## Whirlin (WHRN) in Homo sapiens

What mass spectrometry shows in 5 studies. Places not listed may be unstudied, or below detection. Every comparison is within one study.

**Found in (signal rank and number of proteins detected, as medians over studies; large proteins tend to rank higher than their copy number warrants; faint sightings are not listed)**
- white matter: #4800 of 6900 (1 study)
- iPSC-derived retinal pigment epithelium: #5100 of 7600 (1 study)

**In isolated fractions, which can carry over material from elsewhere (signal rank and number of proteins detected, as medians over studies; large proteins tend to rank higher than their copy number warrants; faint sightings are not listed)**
- brain white matter, myelin: #1300 of 4600 (1 study)

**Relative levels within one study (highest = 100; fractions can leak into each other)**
- SK-BR-3 cells 100, HCC1569 cells 100, BT-549 cells 99, MCF7 cells 77, down to HCC1954 cells 47
- HCC38 cells 100, HCC1143 cells 56, T47D cells 55, MCF7 cells 54, down to CAL-51 cells 29

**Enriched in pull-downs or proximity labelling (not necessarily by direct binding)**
- primary high-grade serous ovarian cancer cells derived from patient ascites and cultured ex vivo | 3D spheres enriched for cancer stem cells vs adherent 2D culture | 1.9× (n=10)